Probable ubiquitin carboxyl-terminal hydrolase 16 (ubp16) in Schizosaccharomyces pombe [O74442]

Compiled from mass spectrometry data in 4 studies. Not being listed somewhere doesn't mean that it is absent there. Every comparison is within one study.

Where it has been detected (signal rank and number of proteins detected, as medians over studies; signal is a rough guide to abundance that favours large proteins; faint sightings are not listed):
* cultured cells  #2300 of 3600 (1 study)

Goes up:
* thiamine (4 h, slp1 repression) vs 0 h — fission yeast p41-nmt1:slp1 cells grown in EMM — 1.9x (n=4)

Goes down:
* phosphate-free medium for 8 h vs before starvation — Schizosaccharomyces pombe whole-cell lysates — 1.6x
* phosphate-free medium for 12 h vs before starvation — Schizosaccharomyces pombe whole-cell lysates — 1.7x
* phosphate-free medium for 24 h vs before starvation — Schizosaccharomyces pombe whole-cell lysates — 1.9x
* phosphate starvation for 12 h vs phosphate-replete medium — culture medium of Schizosaccharomyces pombe cells grown in defined synthetic medium for 12 h — 2.8x (n=3)